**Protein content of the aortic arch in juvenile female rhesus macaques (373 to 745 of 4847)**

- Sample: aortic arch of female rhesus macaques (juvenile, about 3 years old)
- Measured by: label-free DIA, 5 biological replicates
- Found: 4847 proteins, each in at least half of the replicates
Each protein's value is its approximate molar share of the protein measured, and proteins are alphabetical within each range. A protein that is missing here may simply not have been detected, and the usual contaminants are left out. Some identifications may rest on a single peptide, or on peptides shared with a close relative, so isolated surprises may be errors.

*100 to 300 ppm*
Id	Protein id	Description
A0A1D5Q0H4	A0A1D5Q0H4	
A0A1D5Q1R7	A0A1D5Q1R7	
A0A1D5Q5N4	A0A1D5Q5N4	
A0A1D5Q6M3	A0A1D5Q6M3	
A0A1D5QBC7	A0A1D5QBC7	
A0A1D5QGS0	A0A1D5QGS0	
A0A1D5QQ04	A0A1D5QQ04	
A0A1D5QRL3	A0A1D5QRL3	
A0A1D5QT60	A0A1D5QT60	
A0A1D5QWN7	A0A1D5QWN7	
A0A1D5QWZ3	A0A1D5QWZ3	
A0A1D5QX99	A0A1D5QX99	
A0A1D5QYM6	A0A1D5QYM6	
A0A1D5R005	A0A1D5R005	
A0A1D5R1N5	A0A1D5R1N5	
A0A1D5R456	A0A1D5R456	
A0A1D5R4Q7	A0A1D5R4Q7	
A0A1D5R4U5	A0A1D5R4U5	
A0A1D5RCC9	A0A1D5RCC9	
A0A1D5RDJ3	A0A1D5RDJ3	
A0A1D5RED3	A0A1D5RED3	
A0A1D5RJS4	A0A1D5RJS4	
A0A1D5RL55	A0A1D5RL55	
A0A1I7Q478	A0A1I7Q478	
ACAT1	F6XC62	Acetyl-CoA acetyltransferase, mitochondrial
ACTA1	F7HNV4	Actin, cytoplasmic 1
AKR1B1	G7MME8	aldose reductase
ALDH1B1	F7H5N9	aldehyde dehydrogenase (NAD(+))
APCS	F7H1V9	Pentraxin family member
APOE	I2CYL7	Apolipoprotein E
APOH	F6UM69	Beta-2-glycoprotein 1
ARHGEF11	G7ME17	Rho guanine nucleotide exchange factor 11
ARL6IP5	F7FCU0	PRA1 family protein
ARPC2	A0A1D5RJ31	Arp2/3 complex 34 kDa subunit
ARPC3	F7H998	Actin-related protein 2/3 complex subunit 3
ARPC5	H9ETU5	Actin-related protein 2/3 complex subunit 5
ASPN	G7NF18	Asporin
ATP1B1	F7GY84	Sodium/potassium-transporting ATPase subunit beta
ATP5F1C	I0FJ47	ATP synthase subunit gamma
BANF1	F6T830	Barrier-to-autointegration factor
BLVRA	F7H4J1	Biliverdin reductase A
C4A	H9FF97	Putative: complement C4-A isoform 1
C4BPA	F6RNZ2	C4b-binding protein alpha chain
CAND1	H9EMN0	Cullin associated and neddylation dissociated 1
CAPN2	H9EQA5	Calpain-2 catalytic subunit
CAPZB	H9EPH4	F-actin-capping protein subunit beta
CAT	G7NDL6	Catalase
CCT3	F6R3L3	T-complex protein 1 subunit gamma
CCT8	G7MN53	T-complex protein 1 subunit theta
CD47	F7A802	Leukocyte surface antigen CD47
CDA	G7MHE0	Cytidine deaminase
CDC42	F7FVX9	Cell division control protein 42 homolog
CDO1	F7DU10	Cysteine dioxygenase
CFH	H9H3P6	Complement factor H
CLIC1	H9EMZ8	Chloride intracellular channel protein
CLIC4	F6PP70	Chloride intracellular channel protein
CNN3	F7G309	Calponin
CYP4V2	F6PJB6	Cytochrome P450 4V2
DCTN2	F6UW67	Dynactin subunit 2
DDX17	F6R2W4	RNA helicase
DES	F7ERR2	Desmin
DLST	F6YI09	Dihydrolipoyllysine-residue succinyltransferase component of 2-oxoglutarate dehydrogenase complex, mitochondrial
DONSON	F6S4N7	ATP synthase peripheral stalk subunit OSCP, mitochondrial
DYNC1H1	F6VUB3	Cytoplasmic dynein 1 heavy chain 1
DYNLRB1	F7B1L6	Dynein light chain roadblock
EGK_04544	G7N8C0	Peptidyl-prolyl cis-trans isomerase
EGK_05014	G7NB71	Low molecular weight phosphotyrosine protein phosphatase
EGK_09508	G7NK87	Tubulin beta chain
EGK_10043	G7NNA4	small monomeric GTPase
EGK_14701	G7MRH9	RNA helicase
EGK_14778	G7MRP7	Small ribosomal subunit protein uS13
EGK_17229	G7MUJ0	Calnexin
EGK_19482	G7N1N1	Integrin alpha-8
EIF5A	A0A1D5Q0G5	Eukaryotic translation initiation factor 5A
ELOA	A0A1D5Q6E7	Large ribosomal subunit protein uL5
ESYT1	A0A1D5QPB7	Extended synaptotagmin-1
F6PV37	F6PV37	
F6QN95	F6QN95	
F6QPG9	F6QPG9	
F6VZ47	F6VZ47	
F6X8A9	F6X8A9	
F6Y7M3	F6Y7M3	
F6ZCC4	F6ZCC4	
F7AG60	F7AG60	
F7B4B7	F7B4B7	
F7BKH1	F7BKH1	
F7EFW1	F7EFW1	Ectonucleoside triphosphate diphosphohydrolase 1
F7EU16	F7EU16	
F7F0H8	F7F0H8	
F7FKY6	F7FKY6	
F7H1H7	F7H1H7	
FAM89B	H9YYZ3	Mammary tumor virus receptor homolog 1 isoform 3
FASN	F6PYE7	Fatty acid synthase
FAU	F6ZWF5	FAU ubiquitin like and ribosomal protein S30 fusion
FBLIM1	F7FNP3	Filamin-binding LIM protein 1
FBLN2	F6UHI1	Fibulin-2
FRZB	F7BWZ1	Secreted frizzled-related protein 3
G7NCJ8	G7NCJ8	
GDI1	F7FLQ1	Rab GDP dissociation inhibitor
GLO1	F7GRZ9	Lactoylglutathione lyase
GLUD1	H9Z7V8	Glutamate dehydrogenase 1, mitochondrial
GNAQ	H9FT55	Guanine nucleotide-binding protein subunit alpha
GNB1	H9FT57	Guanine nucleotide-binding protein G(I)/G(S)/G(T) subunit beta-1
GPI	F6TLQ6	Glucose-6-phosphate isomerase
GPX1	F7GVP7	Glutathione peroxidase
GSTO1	F6SPY0	Glutathione S-transferase omega
H2AZ1	F7GXJ5	Histone H2A
H9ERY2	H9ERY2	
HK1	F6Q724	Hexokinase-2
HNRNPA1	F7HT55	Heterogeneous nuclear ribonucleoprotein A1 isoform b
HNRNPH3	F6Y030	Heterogeneous nuclear ribonucleoprotein H3 isoform a
HSPB7	F7FWW2	Heat shock protein beta-7
HSPCA	Q3YAP6	Heat shock 90kDa protein 1, alpha
I2CYD2	I2CYD2	
ITGA5	F7GXE0	Integrin alpha-5
ITIH2	F7A9T8	Inter-alpha-trypsin inhibitor heavy chain 2
KRT8	F6U9A3	Keratin, type II cytoskeletal 8
LANCL1	A0A1D5QU99	Glutathione S-transferase LANCL1
LMCD1	G7MKT4	LIM and cysteine-rich domains protein 1
LMNB2	F6R7X5	Lamin-B2
LOC695267	F7D5Z8	Supervillin
LPP	A0A1D5RF40	LIM domain containing preferred translocation partner in lipoma
MCAM	A0A1D5Q716	Cell surface glycoprotein MUC18
MGP	A0A1D5QG79	Matrix Gla protein
MGST2	F6RJ20	Microsomal glutathione S-transferase 2
MPST	F7EJT9	Sulfurtransferase
NASP	F7F508	Nuclear autoantigenic sperm protein
NIT2	A0A1D5QLX2	Omega-amidase NIT2
ORM1	F7H7G9	Alpha-1-acid glycoprotein
P4HB	H9FV20	Protein disulfide-isomerase
PDCD6IP	H9Z3W8	Programmed cell death 6-interacting protein
PDLIM7	I0FWE5	PDZ and LIM domain protein 7
PEPD	G7NLG9	Xaa-Pro dipeptidase
PFKP	H9YX92	ATP-dependent 6-phosphofructokinase
PPP1R7	A0A1D5RB27	Protein phosphatase 1 regulatory subunit 7
PPP2R1A	F6RRV0	Protein phosphatase 2 scaffold subunit Aalpha
PYCR3	F7GRR3	Elongation factor 1-delta
RAB2A	H9EMC7	small monomeric GTPase
RAB33B	F6PJJ4	small monomeric GTPase
RAB5C	A0A1D5QW07	small monomeric GTPase
RAB7A	G7N7V5	Ras-related protein Rab-7a
RABL3	F7GV36	Rab-like protein 3
RAD23B	H9YX93	UV excision repair protein RAD23
RPL12	F7AD35	Large ribosomal subunit protein uL11
RPL29	F6QGB0	60S ribosomal protein L29
RPLP2	F7BM66	Large ribosomal subunit protein P2
RPN1	F7HFE5	Dolichyl-diphosphooligosaccharide--protein glycosyltransferase subunit 1
RPS13	F6Y9M4	Small ribosomal subunit protein uS15
RPS3	F7A782	Small ribosomal subunit protein uS3
SAR1B	F7GU48	small monomeric GTPase
SERPINB6	A0A1D5QMN6	Serpin B6
SERPING1	F7F4G6	Plasma protease C1 inhibitor
SLC25A6	H9EM10	ADP/ATP translocase
SNX3	F6W8H1	Sorting nexin-3
SPON1	H9EU02	Spondin-1
SRI	A0A1D5Q407	Sorcin
SSPN	A0A1D5R6U4	Sarcospan
SYNM	H9FRZ5	Synemin isoform A
SYPL1	F7B9I1	Synaptophysin like 1
TGFBI	F6YTU1	Transforming growth factor-beta-induced protein ig-h3
THY1	F7EW76	Thy-1 membrane glycoprotein
TMEM198	H9EU83	Transmembrane protein 198
TMEM43	H9FZQ9	Transmembrane protein 43
UGP2	A0A1D5QVG3	UTP--glucose-1-phosphate uridylyltransferase
UQCRC1	F6PJS7	Cytochrome b-c1 complex subunit 1, mitochondrial
VPS35	A0A1D5QC07	Vacuolar protein sorting-associated protein 35
YWHAB	F6XFG9	14-3-3 protein beta/alpha
YWHAE	A0A1D5Q9M4	14-3-3 protein epsilon
YWHAH	F6RIX6	14-3-3 protein eta

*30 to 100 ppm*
Gene or accession	Protein id	Protein name
A0A0H4LDQ5	A0A0H4LDQ5	Immunglobulin light chain variable region
A0A1D5Q082	A0A1D5Q082	
A0A1D5Q3M8	A0A1D5Q3M8	
A0A1D5Q7N6	A0A1D5Q7N6	
A0A1D5Q9J1	A0A1D5Q9J1	
A0A1D5QBF8	A0A1D5QBF8	
A0A1D5QFN7	A0A1D5QFN7	
A0A1D5QMI0	A0A1D5QMI0	
A0A1D5QPJ7	A0A1D5QPJ7	
A0A1D5QQM1	A0A1D5QQM1	
A0A1D5QSD3	A0A1D5QSD3	
A0A1D5QTA7	A0A1D5QTA7	
A0A1D5QUD4	A0A1D5QUD4	
A0A1D5QVT4	A0A1D5QVT4	
A0A1D5QW22	A0A1D5QW22	
A0A1D5QW71	A0A1D5QW71	
A0A1D5QZ96	A0A1D5QZ96	
A0A1D5R0K1	A0A1D5R0K1	
A0A1D5R1V4	A0A1D5R1V4	
A0A1D5R3V0	A0A1D5R3V0	
A0A1D5R6V8	A0A1D5R6V8	
A0A1D5RC94	A0A1D5RC94	
A0A1D5REH6	A0A1D5REH6	
A0A1D5RIK8	A0A1D5RIK8	
ACAA2	F6VM61	3-ketoacyl-CoA thiolase, mitochondrial
ACLY	A0A1D5QVG7	ATP-citrate synthase
ACO1	F7HA06	Cytoplasmic aconitate hydratase
ACTR1A	F7HIJ6	Actin related protein 1A
ACTR2	F6VEE0	Actin-related protein 2
AGL	H9EVF1	Glycogen debranching enzyme
AHRR	H9EN72	Programmed cell death protein 6
ALDH4A1	G7MHB6	Multifunctional fusion protein
ALDH9A1	G7MF77	4-trimethylaminobutyraldehyde dehydrogenase
AP2A1	H9FQK7	AP-2 complex subunit alpha
APOA1BP	H9EWP4	NAD(P)H-hydrate epimerase
APOA2	F6SD23	Apolipoprotein A-II
ATIC	G7N8U6	Bifunctional purine biosynthesis protein ATIC
ATP2A2	A0A1D5Q794	Calcium-transporting ATPase
ATP5E	Q6VEU4	ATP synthase F1 subunit epsilon
ATP6	A0A088CFX3	ATP synthase subunit a
C1QC	F7HEL0	Complement C1q C chain
CACYBP	F7FP94	Calcyclin-binding protein
CAMK2G	F7FD93	calcium/calmodulin-dependent protein kinase
CAPG	G7NAI4	Macrophage-capping protein
CAST	A0A1D5QBH0	Calpastatin
CAVIN2	F7BLE8	Caveolae associated protein 2
CBR1	F7D1C5	Carbonyl reductase (NADPH)
CCT2	F7GQC0	T-complex protein 1 subunit beta
CCT4	A0A1D5R5Z4	T-complex protein 1 subunit delta
CCT7	F7FK98	T-complex protein 1 subunit eta
CD44	F6ZDW3	CD44 antigen
CEBPE	F7CV06	CCAAT/enhancer-binding protein
CFD	F6YBP7	Complement factor D
CNN2	H9FMM8	Calponin
COL4A3	F6ZKG7	Collagen type IV alpha 3 chain
COPA	F7EHZ7	Coatomer subunit alpha
COX5A	G7MYC6	Cytochrome c oxidase subunit 5A, mitochondrial
COX6C	F7HLV2	Cytochrome c oxidase subunit 6C
CPXM2	F6W9K4	Inactive carboxypeptidase-like protein X2
DAG1	F6RU72	Dystroglycan 1
DBI	A0A1D5QD17	Acyl-CoA-binding protein
DBNL	A0A1D5R1M8	Drebrin-like protein
DDAH1	F7HB67	Dimethylarginine dimethylaminohydrolase 1
DDB1	F7HN48	DNA damage-binding protein 1
DDOST	A0A1D5QM14	Dolichyl-diphosphooligosaccharide--protein glycosyltransferase 48 kDa subunit
DECR1	A0A1D5RBX4	2,4-dienoyl-CoA reductase [(3E)-enoyl-CoA-producing], mitochondrial
DGKH	A0A1D5Q537	Diacylglycerol kinase
DLD	A0A1D5Q7R9	Dihydrolipoyl dehydrogenase
DUSP3	F7C5I2	Dual specificity protein phosphatase
EFHD1	F7H631	EF-hand domain family member D1
EGK_01228	G7MDH6	Threonine--tRNA ligase, mitochondrial
EGK_01892	G7MF61	Torsin-1A-interacting protein 1
EGK_04889	G7N953	Nucleolin
EGK_06100	G7NCS8	Scaffold-attachment factor A2
EGK_06115	G7NCU2	Neuroblast differentiation-associated protein AHNAK
EGK_06529	G7NE04	Tripeptidyl-peptidase 1
EGK_07364	G7NG13	Stomatin
EGK_07808	G7NGD7	IF rod domain-containing protein
EGK_10413	G7NLF2	Peptidyl-prolyl cis-trans isomerase
EGK_10683	G7NLL9	Hormone-sensitive lipase
EGK_12054	G7MJN0	Coatomer subunit beta'
EGK_12173	G7MK02	Dynein light intermediate chain
EGK_14307	G7MN87	Protein disulfide-isomerase
EGK_14738	G7MRL4	Complement factor B
EGK_16447	G7MV54	Complement component C7
EGK_17064	G7MVQ9	Sarcoglycan delta
EGK_19083	G7MZN5	RRM domain-containing protein
EGK_20887	F6TJH8	Lysosome-associated membrane glycoprotein 2
EPB41L2	F7BWK5	Erythrocyte membrane protein band 4.1 like 2
ERP29	F6QVU7	Endoplasmic reticulum resident protein 29
F1D882	F1D882	Anti-quaternary epitope monoclonal antibody heavy chain
F6S4I0	F6S4I0	
F6T0E0	F6T0E0	
F6TLV2	F6TLV2	
F6TSQ5	F6TSQ5	
F6VS17	F6VS17	
F6WA43	F6WA43	Uncharacterized protein
F7AX91	F7AX91	
F7B194	F7B194	
F7BC73	F7BC73	15-oxoprostaglandin 13-reductase
F7EGP4	F7EGP4	
F7FGC5	F7FGC5	
F7GKI2	F7GKI2	
FAHD2A	H9FV51	Fumarylacetoacetate hydrolase domain containing 2A
GALM	F7GQT3	Aldose 1-epimerase
GCN1	F7HRN7	60S acidic ribosomal protein P0
GNAI2	H9FAQ5	Guanine nucleotide-binding protein G(i) subunit alpha-2
GNG12	I0FMD9	Guanine nucleotide-binding protein subunit gamma
GOT2	H9FT65	Aspartate aminotransferase
GSTM3	F7H5D7	Glutathione S-transferase
H9H2M7	H9H2M7	
H9Z620	H9Z620	
HNRNPD	F7APH2	Heterogeneous nuclear ribonucleoprotein D0
HNRNPDL	F6QIA8	Heterogeneous nuclear ribonucleoprotein D-like
HNRNPH1	F7G3L4	Heteroous nuclear ribonucleoprotein H1
HSPA2	G7MYA4	Heat shock-related 70 kDa protein 2
HSPA4	A0A1D5QUV8	Heat shock 70 kDa protein 4
HSPA4L	H9FRE5	Heat shock 70 kDa protein 4L
HSPB8	F7HTN7	Heat shock protein beta-8
HTRA1	H9FX91	Serine protease HTRA1
I2CTI4	I2CTI4	
I2CUW4	I2CUW4	
IDH2	F6VPY2	isocitrate dehydrogenase (NADP(+))
IFITM10	F7H7Y3	Cathepsin D
IGFBP7	F6QI33	Insulin-like growth factor-binding protein 7
ILF2	F7HGD2	Interleukin enhancer-binding factor 2
IMPA1	A0A1D5R7P5	Inositol-1-monophosphatase
ISLR	F7GQX1	Immunoglobulin superfamily containing leucine-rich repeat protein
ITGA9	F6T4B4	Integrin alpha-9
ITIH4	A0A1D5QYD0	Inter-alpha-trypsin inhibitor heavy chain 4
KRT19	F7A635	Keratin, type I cytoskeletal 19
LAP3	F6TQJ2	Cytosol aminopeptidase
LGALS3	F7ETJ8	Galectin
LOC106999718	F7HQQ4	40S ribosomal protein S26
LOC705178	F6V7Y3	Cytochrome b-c1 complex subunit Rieske, mitochondrial
LOC706087	F7HDP3	40S ribosomal protein S12
LOXL1	F6Q5T0	protein-lysine 6-oxidase
LRP1	H9EMK7	Prolow-density lipoprotein receptor-related protein 1
MAOA	F7D3I3	Amine oxidase
MBL1	F7H263	Mannose-binding protein C
MTPN	F7H568	Myotrophin
NACA	A0A1D5QEZ4	Nascent polypeptide associated complex subunit alpha
NAGK	F6WHT9	N-acetyl-D-glucosamine kinase
NARS2	G7NEF6	Asparaginyl-tRNA synthetase
NDST1	F6PL92	N-deacetylase and N-sulfotransferase 1
NDUFS1	A0A1D5Q8E8	NADH-ubiquinone oxidoreductase 75 kDa subunit, mitochondrial
NID1	F7DF16	Nidogen-1
NPEPPS	A0A1D5Q837	Aminopeptidase
NPNT	A0A1D5Q1N7	Nephronectin
NUTF2	H9EQR2	Nuclear transport factor 2
OGDH	H9FV08	2-oxoglutarate dehydrogenase complex component E1
OLFML3	F7FB04	Homeodomain interacting protein kinase 1
OXCT1	F7GQS5	Succinyl-CoA:3-ketoacid-coenzyme A transferase
PCBP2	F7HME5	Poly(rC) binding protein 2
PCMT1	F7GFV8	Protein-L-isoaspartate O-methyltransferase
PDGFRB	F7BTH1	Platelet-derived growth factor receptor beta
PGLS	H9FSJ0	6-phosphogluconolactonase
PLS1	F7EA87	Plastin 1
PPP1CB	H9FWD0	Serine/threonine-protein phosphatase
PPP1R14A	F6XFX8	Protein phosphatase 1 regulatory subunit 14
PRAF2	G7NR88	PRA1 family protein
PRDX3	A0A1D5Q4H6	Thioredoxin-dependent peroxide reductase, mitochondrial
PRKAR1A	F6WM87	cAMP-dependent protein kinase type I-alpha regulatory subunit
PTPA	F7HEH5	Serine/threonine-protein phosphatase 2A activator
RAP1B	A0A1D5QWX3	small monomeric GTPase
RBPMS	F6YR70	RNA binding protein, mRNA processing factor
RPL14	I2CUA4	Large ribosomal subunit protein eL14
RPL27	F7GZ82	60S ribosomal protein L27
RPL3	F6R318	60S ribosomal protein L3
RPL30	F7GQT7	Large ribosomal subunit protein eL30
RPL38	G7NGL5	Large ribosomal subunit protein eL38
RPL7	F7DC09	Large ribosomal subunit protein uL30
RPLP1	F6TQ53	Large ribosomal subunit protein P1
RPS14	F6TVI0	Small ribosomal subunit protein uS11
RPS8	F7DV33	40S ribosomal protein S8
SDHA	H9ETF9	Succinate dehydrogenase [ubiquinone] flavoprotein subunit, mitochondrial
SEMA6D	F7GXZ9	Semaphorin-6D
SERPINF1	F6ZGR2	Serpin family F member 1
SERPINH1	F7D5P2	Serpin H1
SFPQ	F6SSM0	Splicing factor proline and glutamine rich
SLC25A24	F7H259	Mitochondrial adenyl nucleotide antiporter SLC25A24
SND1	G7MMA3	Staphylococcal nuclease domain-containing protein
SNRPB	A0A1D5Q2L1	Small nuclear ribonucleoprotein-associated protein
SOD2	Q8HXP2	Superoxide dismutase [Mn], mitochondrial
SPARC	G7MVP0	SPARC
SQOR	F6S067	Sulfide:quinone oxidoreductase, mitochondrial
SRSF1	F6R520	Serine/arginine-rich splicing factor 1
SRSF7	F7GQT0	Serine and arginine rich splicing factor 7
STT3B	F6UAJ8	Dolichyl-diphosphooligosaccharide--protein glycosyltransferase subunit STT3B
SUCLG2	F6Y3Q6	Succinate--CoA ligase [GDP-forming] subunit beta, mitochondrial
TCP1	F6T4X7	T-complex protein 1 subunit alpha
TES	F7ERF2	Testin
TIMM9	F6VUA9	Mitochondrial import inner membrane translocase subunit
TLR7	B3Y653	Toll-like receptor 7
TNXB	A0A1D5R8K4	Tenascin XB
TPD52L2	G7N411	Tumor protein D54 isoform a
U2SURP	F7H294	U2 snRNP-associated SURP motif-containing protein
UCHL1	A0A1D5RBB0	Ubiquitin carboxyl-terminal hydrolase
UPF2	F7HDY5	UPF2 regulator of nonsense mediated mRNA decay
USP5	F7CT78	Ubiquitin carboxyl-terminal hydrolase
VAPA	H9EQZ5	Vesicle-associated membrane protein-associated protein A
VDAC3	H9EMH4	Non-selective voltage-gated ion channel VDAC3
VWA1	H9FYK6	von Willebrand factor A domain-containing protein 1
XRCC6	H9ET71	X-ray repair cross-complementing protein 6